== Hordeum vulgare Uncharacterized protein (M0XC59) ==

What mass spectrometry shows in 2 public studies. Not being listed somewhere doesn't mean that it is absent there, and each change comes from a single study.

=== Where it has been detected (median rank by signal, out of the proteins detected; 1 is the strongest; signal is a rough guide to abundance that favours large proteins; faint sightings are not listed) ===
  root | no. 190 of 1900 (1 study)
  root tip | no. 880 of 3900 (1 study)

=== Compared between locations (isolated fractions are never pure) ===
  shoot vs root, untreated — Hordeum vulgare — 12x lower (n=3)